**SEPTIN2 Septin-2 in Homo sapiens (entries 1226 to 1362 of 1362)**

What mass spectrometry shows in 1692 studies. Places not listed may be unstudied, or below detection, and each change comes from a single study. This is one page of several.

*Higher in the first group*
- human ReNcell neural stem cells differentiated into neurons | day 18 vs day 0 of neuronal induction, 2D culture | 2.4x (n=2)
- human ReNcell neural stem cells differentiated into neurons | day 3 vs day 0 of neuronal induction, 3D culture | 1.4x (n=2); this study has 2 more such comparisons
- human pluripotent stem cells differentiating into cerebral organoids | 4 days vs 0 min of differentiation | 1.3x (n=4)
- human pluripotent stem cells differentiating into cerebral organoids | 8 days vs 0 min of differentiation | 1.4x (n=4)
- laser-microdissected grey matter of temporal cortex from human post-mortem brain | semantic dementia vs non-demented controls | 1.7x (n=22)

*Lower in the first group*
- adrenal gland tissue from children | adrenocortical tumour vs normal adrenal tissue | 1.6x (n=32)
- primary human brain astrocytes cultured from healthy cortical tissue | HIV-1 and SARS-CoV-2 co-infection vs mock | 1.3x (n=3)
- sorted CD14++CD16- classical blood monocytes of adults | ARDS vs healthy control | 2.6x (n=4)
- human bone marrow-derived mesenchymal stromal cells expanded in culture | adipogenic differentiation (14 days) vs undifferentiated | 2.4x (n=5)
- extracellular vesicles isolated from the interstitium of human colon tissue | colon tumour vs non-tumour mucosa | 2.3x (n=10)
- cortical neurons differentiated from human induced pluripotent stem cells vs neural progenitor cells differentiated from human induced pluripotent stem cells | neurons vs neural progenitor cells | 2.5x (n=6)
- 10-week cortical organoids differentiated from human induced pluripotent stem cells vs human induced pluripotent stem cells (UCLiOO017-A-1 line) | cortical organoids (BrainPhys medium) vs undifferentiated iPSCs | 1.7x (n=3)
- secreted proteins in conditioned medium of cultured human cells | STM METTL3 inhibitor vs DMSO | 1.4x (n=4)
- adipocytes differentiated in culture from stromal vascular fraction cells of human subcutaneous adipose tissue | rosiglitazone vs solvent control | 1.8x (n=7)
- pan-cytokeratin-positive keratinocytes laser-microdissected from FFPE skin biopsies of people | toxic epidermal necrolysis vs healthy skin | 1.5x (n=5)
- differentiated human HepaRG cells | 5 µM chlordecone vs DMSO vehicle (24 h) | 1.9x (n=3)
- differentiated human HepaRG cells | chlordecone vs none, both with 10 nM bafilomycin A1 (24 h) | 1.6x (n=3)
- differentiated human HepaRG cells | 5 µM chlordecone vs DMSO (24 h) | 1.6x (n=3)
- differentiated human HepaRG cells | 5 µM chlordecone vs DMSO (48 h) | 2.7x (n=3)
- human HFF-1 foreskin fibroblasts | HCMV infection (72 h) vs mock, in wild-type cells | 1.8x (n=4)
- human HFF-1 foreskin fibroblasts | HCMV infection (72 h) vs mock, in ZAP knockout cells | 1.8x (n=4)
- human HMC3 microglial cells | Torin2 (24 h) vs DMSO | 1.9x (n=3)
- human HT-29 colorectal adenocarcinoma cells | 50 µM mitragynine (24 h) vs DMSO vehicle | 1.7x (n=5)
- human iPSC-derived NGN2-induced glial-free excitatory neurons (igNeurons) differentiated from iPSCs | day 15 vs day 9 of differentiation | 1.5x (n=3)
- human iPSC-derived NGN2-induced glial-free excitatory neurons (igNeurons) differentiated from iPSCs | day 40 neurons vs undifferentiated iPSCs | 3.1x (n=3)
- human induced pluripotent stem cells 201B7 vs human dermal fibroblasts HDF1388 in culture | iPSC 201B7 vs parental dermal fibroblasts | 2.2x (n=3)
- decellularized extracellular matrix deposited by iPSC-derived cardiac fibroblasts | pro-fibrotic conditions (no bFGF, higher seeding density) vs control (bFGF) | 2.5x (n=3)
- human K562 cells with SNORD91A gene inactivated | PMA vs untreated, in SNORD91A-inactivated cells | 1.7x (n=4)
- lysosomes isolated by Lyso-IP from human K562 CRISPRi cells (total lysosomal extract) | ATP6V1E1 knockdown vs non-targeting control | 2.2x (n=3)
- fresh-frozen tumour tissue from patients with liver or bile duct cancers | hepatocellular carcinoma vs intrahepatic cholangiocarcinoma on normal liver | 2.5x (n=6)
- membrane proteins from human lung adenocarcinoma cell lines | CL1-5 cell line vs CL1-0 cell line | 2.6x (n=3)
- mitochondria isolated from human MCF-7 cells | ruxolitinib vs untreated, both in hypoxia (1% O2) | 1.6x
- extracellular vesicles secreted by human MOLM-14 acute myeloid leukemia cells | 100 nM crenolanib vs DMSO control | 1.6x (n=3)
- extracellular vesicles secreted by human MOLM-14 acute myeloid leukemia cells | 10 nM crenolanib plus 50 nM HPI-1 vs DMSO control | 1.3x (n=3)
- pancreatic cells differentiated in vitro from human embryonic stem cell line HUES8 | day 59 duct-like organoids vs day 13 pancreatic progenitors | 1.3x (n=3)
- prostate tissue from men after radical prostatectomy | prostate cancer (all five grades pooled) vs benign prostatic hyperplasia | 2.4x (n=5)
- full-thickness skin biopsies from leg wounds of healthy older adults | 7 days after wounding vs 1 day after wounding | 1.3x (n=14)
- sonicate fluid from arthroplasty components removed at revision surgery from people | periprosthetic joint infection vs non-infectious arthroplasty failure | 2.1x (n=24)
- human U-2 OS osteosarcoma cells | CPSF6 knockdown vs non-silencing control, both at 32 °C | 1.5x (n=4)
- decalcified lumbar vertebral cancellous bone from human cadavers | osteoblastic vs osteolytic prostate cancer bone metastasis | 1.4x (n=14)
- human WaGa Merkel cell carcinoma cells | TA shRNA knockdown vs no knockdown, both with doxycycline for 9 days | 1.5x (n=3)

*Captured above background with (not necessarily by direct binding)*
- streptavidin pull-downs from human 16HBE bronchial epithelial cells | CAR-BirA BioID vs control construct | 190x (n=4)
- extracellular vesicles from primary human adipose-derived stem/stromal cells cultured in serum-free medium vs conditioned medium of primary human adipose-derived stem/stromal cells cultured in serum-free medium | extracellular vesicles vs conditioned medium | 20x (n=3)
- immunoprecipitates from cultured human cells carrying a control Renilla sgRNA | DHX15 pull-down vs control IgG | 2.1x (n=3)
- streptavidin pull-downs from human cells expressing miniTurbo-OPTN-GFP | biotin labeling vs no biotin, both after bafilomycin A1 pretreatment | 10x (n=4)
- streptavidin pull-downs of biotinylated proteins from human Flp-In T-REx 293 cells expressing FLAG-TurboID constructs | FLAG-TurboID-UPF1 vs FLAG-TurboID alone, in wild-type cells | quantified only in UPF1 WT (n=3)
- streptavidin pull-downs of biotinylated proteins from human Flp-In T-REx 293 cells expressing FLAG-TurboID constructs | FLAG-TurboID-UPF1 vs FLAG-TurboID alone, in SMG7 knockout cells with SMG5 knockdown | quantified only in UPF1 KO+SMG5 KD (n=3)
- biotinylated DNA pull-downs from nuclear extracts of human glioblastoma stem cells | IQGAP3 promoter region 1 DNA pull-down vs control pull-down | 15x (n=2)
- biotinylated DNA pull-downs from nuclear extracts of human glioblastoma stem cells | IQGAP3 promoter region 2 DNA pull-down vs control pull-down | 11x (n=2)
- immunoprecipitates from DSP-crosslinked human HCT116 cells | anti-Protrudin immunoprecipitation vs no-antibody control | 3.4x (n=3)
- anti-IGF2BP3 or control IgG immunoprecipitates from human HCT116 cells | anti-IGF2BP3 pull-down vs control IgG, tunicamycin | 22x (n=3)
- anti-IGF2BP3 or control IgG immunoprecipitates from human HCT116 cells | anti-IGF2BP3 pull-down with RNase wash vs control IgG, DMSO vehicle | 21x (n=3)
- streptavidin pull-downs of biotinylated proteins from human HEK293 cells expressing BioID2 fusions | nsp1-BioID2 pull-down vs BioID2-HA control pull-down | 7.6x (n=2)
- streptavidin pull-downs of biotinylated proteins from human HEK293 cells | APEX2-CFTR WT pull-down vs non-transfected cells | 7.4x (n=3)
- streptavidin pull-downs of APEX-ABCC4 proximity labeling in ABCC4-knockout HEK293 cells | APEX-ABCC4 vs knockout cells without APEX construct, DMSO-treated | quantified only in ABCC4 DMSO (n=2)
- human 293T cells expressing APEX2 alone or APEX2-tagged ER exit site components | APEX2-SEC16A vs APEX2 alone, in TECPR2 mutant cells | 2.4x (n=4)
- human 293T cells expressing APEX2 alone or APEX2-tagged ER exit site components | APEX2-SEC23A vs APEX2 alone, in TECPR2 mutant cells | 2.3x (n=4)
- human 293T cells expressing APEX2 alone or APEX2-tagged ER exit site components | APEX2-SEC24A vs APEX2 alone, in TECPR2 mutant cells | 2.7x (n=4)
- human 293T cells expressing APEX2 alone or APEX2-tagged ER exit site components | APEX2-SEC31A vs APEX2 alone, in TECPR2 mutant cells | 2.6x (n=4)
- streptavidin pull-downs from human HEK293T cells | miniTurbo-CSNK1G1 (30 min biotin) vs miniTurbo-V5 alone (60 min biotin) | 4.8x (n=3)
- streptavidin-bead pull-downs from human HEK293T cell lysate | chromatosome (unmodified H1.2) pull-down vs empty beads | 9x (n=3)
- anti-EGFP pull-downs from human HEK293T cells | EGFP-SEPT6 with RID-CA pull-down vs empty vector control | 210x (n=3)
- anti-EGFP pull-downs from human HEK293T cells | EGFP-SEPT6 with RID-WT pull-down vs empty vector control | 200x (n=3)
- anti-EGFP pull-downs from human HEK293T cells | EGFP-SEPT6-4KR with RID-WT pull-down vs empty vector control | 180x (n=3)
- Strep-Tactin pull-downs from human HEK293T cells | AKAP2 pull-down vs empty vector pull-down | 4.7x (n=3)
- streptavidin pull-downs from human HLF hepatocellular carcinoma cells expressing doxycycline-induced BirA-tagged proteins | BirA-alpha-catenin pull-down vs BirA empty vector | 2.3x (n=3)
- GFP-Trap pull-downs from human hTERT-RPE1 cells stably expressing GFP-WDFY2 vs GFP-Trap pull-downs from human hTERT-RPE1 cells stably expressing GFP | GFP-WDFY2 pull-down vs GFP alone | quantified only in GFP-WDFY2 (n=3)
- RNA-binding protein pull-downs from human Jurkat T cells co-incubated with EVs from RBE cells | EV RNA-tagged pull-down vs control, 1 h co-incubation | 2.2x (n=3)
- antibody pull-downs from DSSO-crosslinked human Jurkat cells | anti-NOP14 pull-down vs isotype IgG control, cells treated with 10 nM vioprolide A | quantified only in NOP14 Ab, VioA (n=4)
- lung tumor tissue of non-small cell lung cancer patients | probe-labelled vs no-probe control, in tumor tissue | 2.7x (n=10)
- human Group 3 medulloblastoma cells | NDP52 IP vs control IP, both irradiated | 2.2x (n=3)
- BioID streptavidin pull-downs from human melanoma cells | MCAM-BirA*-HA pull-down vs Lyn11-BirA*-HA pull-down | 2.6x (n=3)
- streptavidin pull-downs from human NB4 promyelocytic leukemia cells differentiated with ATRA for 7 days | BirA-KINDLIN3 vs wild type, both with biotin | quantified only in BirA-KINDLIN3 + biotin (n=3)
- streptavidin pull-downs from human NB4 promyelocytic leukemia cells differentiated with ATRA for 7 days | BirA-KINDLIN3 vs wild type, both without added biotin | quantified only in BirA-KINDLIN3 no biotin (n=3)
- KMT2A-rearranged B-cell precursor acute lymphoblastic leukemia patient-derived xenograft cells isolated from spleens of NSG mice | surface biotinylation pull-down vs non-biotinylated control | quantified only in Biotinylated (n=11)
- streptavidin pull-downs from human U87MG glioma cells | surface-biotinylated capture vs control capture, hypoxia | 7.6x (n=3)
- streptavidin pull-downs from human U87MG glioma cells | endocytosed biotinylated capture vs control capture, normoxia | 4.2x (n=3)
- streptavidin pull-downs of biotin-phenol-labeled proteins from human UW228 medulloblastoma cells expressing FRS2 fusions | FRS2-APEX2 pull-down vs FRS2-mNeonGreen no-APEX control, in serum-free medium | 2.4x (n=3)

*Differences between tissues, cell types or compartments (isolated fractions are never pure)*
- Homo sapiens | embryonal carcinoma cells vs foreskin fibroblasts | 2.1x lower (n=3)
- Homo sapiens | primary adipocytes vs stromal vascular fraction | 1.6x higher (n=7)
- Homo sapiens ascites | EV-rich SEC fraction vs bulk protein SEC fraction | 9x higher (n=12)
- Homo sapiens | cancer-associated fibroblasts vs cancer cell lines | 2.1x higher (n=3)
- Homo sapiens cardiac progenitor cells extracellular vesicles | P1 subpopulation vs unfractionated bulk sEVs | 1.8x lower (n=4)
- Homo sapiens CD4+ T cells | membrane/organelle fraction vs cytosol, resting cells | 4x lower (n=3)
- microdissected layers of human developing neocortex | cortical plate vs ventricular zone | 5x lower (n=4, technical repeats)
- Homo sapiens cultured cells | nucleus vs cytoplasm in mock-infected cells | 6.1x lower (n=4)
- conditioned medium of human DiFi colorectal cancer cells grown in a 3D hollow-fiber bioreactor | heavy EVs vs small EVs | 11x lower (n=4)
- conditioned medium of human DiFi colorectal cancer cells grown in a 3D hollow-fiber bioreactor | non-vesicular fraction vs small EVs | quantified only in Small EVs (n=4)
- formalin-fixed paraffin-embedded mid-gestation human fetal brain tissue (14-16 gestational weeks) | dorsal subventricular zone vs cerebral cortex | 2.7x higher (n=6)
- Homo sapiens | embryonic stem cells vs foreskin fibroblasts | 2.4x lower (n=3)
- Homo sapiens | fibroblasts vs embryonic stem cells | 1.7x higher (n=3)
- laser-capture microdissected formalin-fixed lung tissue from humans | fibroblastic foci vs IPF alveoli | 3.1x higher (n=12)
- Homo sapiens | fibroblasts vs iPSCs | 2.5x higher (n=3)
- Homo sapiens | foreskin fibroblasts vs H9 embryonic stem cells | 1.4x higher (n=3)
- Homo sapiens | foreskin fibroblasts vs HS980 embryonic stem cells | 1.5x higher (n=3)
- Homo sapiens foreskin fibroblasts | nuclear vs cytoplasmic fraction, mock-infected | 8.9x lower (n=3)
- Homo sapiens | tumor cell regions vs cancer-associated fibroblast regions | 2.1x lower (n=3)
- human HEK293T cells expressing cleavable epitope-tagged SEC61b | microsomes vs cell lysate | 1.4x lower (n=3)
- Homo sapiens | hepatic stellate cells vs hepatocytes | 5.1x higher (n=3)
- Homo sapiens | HepG2 cells vs PH5CH hepatocytes | 1.5x lower (n=3)
- Homo sapiens | HUVECs vs iPSCs | 2x higher (n=3)
- Homo sapiens iPSC-derived cortical neurons | neurites vs somata, wild-type ZNF804A | 2.4x higher (n=5)
- extracellular vesicles from conditioned medium of human Jurkat cells | 30,000 g pellet vs 10,000 g pellet | 1.6x higher (n=3)
- Homo sapiens | KURAMOCHI vs OVSAHO cells | 1.8x higher (n=6)
- Homo sapiens | KURAMOCHI vs NIHOVCAR3 cells | 1.8x higher (n=6)
- Homo sapiens | liver sinusoidal endothelial cells vs hepatocytes | 3.7x higher (n=3)
- human neural stem cells | nucleus vs whole cell input | 2x lower (n=4)
- human neural stem cells | nucleus vs cytosol | 2.4x lower (n=4)
- Homo sapiens | hSYN1::dTomato+ neurons vs SOX2::EGFP+ progenitors at day 40 | 1.5x lower (n=3)
- Homo sapiens | hSYN1::dTomato+ neurons vs SOX2::EGFP+ progenitors at day 60 | 1.9x lower (n=3)
- Homo sapiens | hSYN1::dTomato+ neurons vs SOX2::EGFP+ progenitors at day 90 | 2.4x lower (n=3)
- Homo sapiens | hSYN1::dTomato+ neurons vs SOX2::EGFP+ progenitors at day 120 | 1.9x lower (n=3)
- Homo sapiens | stroma vs tumor epithelium | 2.2x higher (n=15)
- Homo sapiens | PC3 vs 22RV1 cells, both vehicle controls in full medium | 2.8x higher (n=2)
- Homo sapiens | tumor cell compartment vs stroma compartment, primary tumor | 2.6x lower (n=12)
- human SW480 colorectal cancer cells | small extracellular vesicles vs cell lysate | 2.7x higher (n=3)
- human SW480 colorectal cancer cells | large extracellular vesicles vs cell lysate | 2.9x higher (n=3)
- human SW480 colorectal cancer cells | small membrane-bound remnants vs cell lysate | 3.2x higher (n=3)
- human SW620 colorectal cancer cells | small extracellular vesicles vs cell lysate | 5.2x higher (n=3)
- human SW620 colorectal cancer cells | large extracellular vesicles vs cell lysate | 8.1x higher (n=3)
- human SW620 colorectal cancer cells | small membrane-bound remnants vs cell lysate | 5.3x higher (n=3)
- laser-microdissected formalin-fixed post-mortem human brain tissue | white matter vs cortex in control brain | 2.2x higher (n=3)

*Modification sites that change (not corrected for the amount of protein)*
- K74 ubiquitination (GlyGly-Lys) (Q15019): human A549-ACE2 cells | SARS-CoV-2 infection (24 h) vs mock | 1.7x lower (n=4)
- S218 phosphorylation (Q15019): human foreskin fibroblast HFF-1 cells | monkeypox virus infection (24 h) vs mock | 1.9x lower (n=5)
- S218 phosphorylation (Q15019): human HMEC-1 microvascular endothelial cells | calcium ionophore-derived EVs (30 min) vs PBS | 2.2x higher (n=3)
- S218 phosphorylation (Q15019): human Jurkat T cells | activation for 6 h vs unstimulated | 2.9x lower (n=3)
- S218 phosphorylation (Q15019): human retinal pigment epithelial cells | okadaic acid vs untreated | 1.4x lower (n=3)
- S218 phosphorylation (Q15019): human RPE-1 retinal pigment epithelial cells | kinase-dead DYRK1A(K188R)-SFB vs wild-type DYRK1A-SFB overexpression | 1.4x lower (n=4)
- S218 phosphorylation (Q15019): differentiated human SGBS adipocytes at day 12 | 2 µM rosiglitazone vs solvent control | 1.6x lower (n=4)
- S218 phosphorylation (Q15019): human skin-derived mast cells cultured from skin | SCF (8 min) vs untreated | 14x lower (n=3)
- S218 phosphorylation (Q15019): human pluripotent stem cells differentiating into cerebral organoids | 4 days vs 0 min of differentiation | 1.5x higher (n=4)
- S218 phosphorylation (Q15019): human pluripotent stem cells differentiating into cerebral organoids | 8 days vs 0 min of differentiation | 1.5x higher (n=4)
- S218 phosphorylation (Q15019): human SU-DHL-4 cells | additional 10% serum (10 min) vs untreated | 12x higher (n=4)
- T14 phosphorylation (Q15019): human cardiac myocytes (HCM) in culture | 10% serum (10 min) vs untreated | 3.4x higher (n=4)
- T14 phosphorylation (Q15019): human HepG2 cells | 10% serum (10 min) vs untreated | 2x higher (n=4)
- T14 phosphorylation (Q15019): human ML-1 cells | 10% serum (10 min) vs untreated | 1.9x higher (n=4)
- Y17 phosphotyrosine (Q15019): washed blood platelets from healthy adult volunteers | CRP-XL (10 µg/ml, 5 min) vs resting | 1.4x higher (n=5)